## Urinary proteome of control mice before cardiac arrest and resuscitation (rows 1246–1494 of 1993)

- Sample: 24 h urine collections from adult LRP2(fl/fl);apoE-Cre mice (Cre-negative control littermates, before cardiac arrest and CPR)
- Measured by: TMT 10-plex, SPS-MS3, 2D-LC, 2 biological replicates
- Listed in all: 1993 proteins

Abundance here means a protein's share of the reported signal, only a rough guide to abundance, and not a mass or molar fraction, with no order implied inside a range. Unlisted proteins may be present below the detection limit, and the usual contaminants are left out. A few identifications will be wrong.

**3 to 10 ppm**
Cryab; Eipr1; Hadha; Igf2r; Pef1; Pex19; Ptgr1; Skint1; Sri.

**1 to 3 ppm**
Aass; Abcd3; Acat2; Acmsd; Acsm1; Acss2; Adamdec1; Adgrl1; Adi1; Adprs; Agps; Ahcyl2; Ak1; Ak3; Akr1b7; Aldh5a1; Angptl7; Anxa7; Apob; Apobec2; Arcn1; Arpc1a; Arpc4; Asb14; Asgr1; Atp5f1e; Atp5mg; Avp; B4galt1; Bahcc1.
Banf1; Bend7; Bin1; Bola2; Btbd16; C1qtnf12; Ca14; Cab39; Cacybp; Cadm3; Canx; Cbx3; Cct4; Cct6a; Cd27; Cd302; Cd36; Cd55; Cd93; Cdh15; Ces1e; Ces2e; Cfap91; Cfp; Cgref1; Chchd3; Chga; Clmp; Clrn3; Clta.
Coch; Col16a1; Col1a2; Copa; Coq9; Coro1a; Coro1b; Cpe; Cpn1; Cpn2; Ctnna1; Cyc1; Dbnl; Dlat; Dus2; Dynll2; Echdc2; Eif4a1; Epha2; Ephb4; Erap1; Erh; Erp29; F5; F9; Fabp7; Fbxw2; Fkbp1a; Foxd4; Fubp1.
G6pdx; Galnt2; Gclm; Gcsh; Ginm1; Gla; Glrx3; Gltp; Gmds; Gnai2; Gnb1; Gpr158; Gpr85; Gtf3c1; Guca2a; H1-2; Havcr1; Hdhd3; Hibch; Hmgcl; Hsp90b1; Ift74; Il4r; Il6ra; Iqgap1; Ivd; Jmjd1c; L1cam; Lama4; Leap2.
Lman1; Lrig1; Lrig2; Ltbp4; Lynx1; Lyplal1; Madcam1; Mdp1; Metap2; Metrn; Metrnl; Mif; Mrpl12; Msln; Mt1; Mt2; Mybpc2; Myo5a; Myo6; Ndufv2; Nectin4; Nf1; Nudc; Nudt14; Nudt2; Nudt6; Olfml3; P01629 (Ig kappa chain V-II region 2S1.3); P01674 (Ig kappa chain V-III region PC 2154); P01729 (Ig lambda-2 chain V region MOPC 315).
P03976 (Ig kappa chain V-II region 17S29.1); Pacc1; Pc; Pcbp1; Pcdh15; Pdgfd; Pdha1; Penk; Pfn2; Pgp; Phyhd1; Pinlyp; Pitpnb; Pkib; Pla2g6; Plat; Pld3; Plec; Plekhb2; Plod1; Pls3; Plscr1; Pola1; Por; Postn; Ppa2; Ppif; Ppp1r21; Ppp2r1a; Ppp6c.
Prkcsh; Psma2; Psmb1; Psmc6; Psmd2; Psmd3; Psmd6; Psmd7; Rabif; Reg3a; Retn; Rnpep; Rpl13a; Rpl18a; Rpl23; Rpl28; Rpl29; Rpl38; Rpl4; Rpl6; Rps13; Rps15a; Rps21; S100a8; Saa2; Sat2; Sdcbp; Sele; Sema4a; Serpina1f.
Set; Sh3d21; Shisa5; Shisal1; Slc22a12; Slc3a2; Slc5a12; Slc6a6; Slco1a6; Slpi; Smc5; Snx18; Ssbp1; St6galnac1; Strn3; Sucla2; Sumf1; Syncrip; Tet1; Tgfbr2; Tnnt3; Tpm1; Tpm2; Trappc3; Twsg1; Ube2k; Vat1; Xdh; Ythdc2; Zhx3.